trhO – tRNA uridine(34) hydroxylase in Bacillus subtilis

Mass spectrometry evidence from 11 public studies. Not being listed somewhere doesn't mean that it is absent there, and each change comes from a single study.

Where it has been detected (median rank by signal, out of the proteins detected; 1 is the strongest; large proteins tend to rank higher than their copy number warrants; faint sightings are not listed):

• cultured cells  rank 360 of 1700 (6 studies, 310 to 630)
• pellicle biofilm  rank 670 of 2500 (1 study)
• spores  rank 660 of 1800 (1 study)
• spores and germinating cells  rank 910 of 1500 (1 study)

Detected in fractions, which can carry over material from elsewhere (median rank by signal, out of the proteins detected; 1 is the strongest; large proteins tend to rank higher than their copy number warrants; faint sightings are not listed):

• cultured cells, soluble fraction  rank 230 of 1700 (1 study)

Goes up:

• subtilin-induced IsaA production (2 h) vs non-induced, in crude membrane fraction of Bacillus subtilis 168 carrying pRAG3::isaA grown in LB medium: quantified only in IsaA induced (n=3)
• ymcA deletion vs wild type, late exponential phase, in Bacillus subtilis 168 cells grown in LB: 2x (n=4)
• ymcA deletion vs (p)ppGpp0 parent, late exponential phase, in Bacillus subtilis 168 cells grown in LB: 1.8x (n=4)

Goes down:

• 1 mM diamide for 1 h vs untreated control, in cytosolic proteins of Bacillus subtilis 168 trp+ grown in Belitsky minimal medium: 7x (n=3)
• 3% ethanol (60 min) vs untreated, in Bacillus subtilis PY79 wild-type cells: 5.3x (n=3)
• 3% ethanol (60 min) vs untreated, in stressosome deletion strain, in Bacillus subtilis PY79 cells with clean deletion of rsbRA-rsbS and all other stressosome components: 2.6x (n=3)
• 3% ethanol (60 min) vs untreated, in rsbRA/rsbS stop-codon strain, in Bacillus subtilis PY79 cells with stop codons in rsbRA and rsbS and deletion of other stressosome components: 5.7x (n=3)
• 15 min at 54 °C vs before heat shock, wild type, in Bacillus subtilis cultures grown in LB medium at 37 °C: 2.5x (n=3)
• 30 min at 54 °C vs before heat shock, wild type, in Bacillus subtilis cultures grown in LB medium at 37 °C: 4.1x (n=3)
• 60 min at 54 °C vs before heat shock, wild type, in Bacillus subtilis cultures grown in LB medium at 37 °C: 5.5x (n=3)
• 30 min at 54 °C vs before heat shock, ymcA deletion, in Bacillus subtilis cultures grown in LB medium at 37 °C: 2.6x (n=3)
• 60 min at 54 °C vs before heat shock, ymcA deletion, in Bacillus subtilis cultures grown in LB medium at 37 °C: 3.5x (n=3)
• 20 h vs 8 h of biofilm growth, in pellicle biofilm of Bacillus subtilis NCIB 3610: 2.2x (n=3)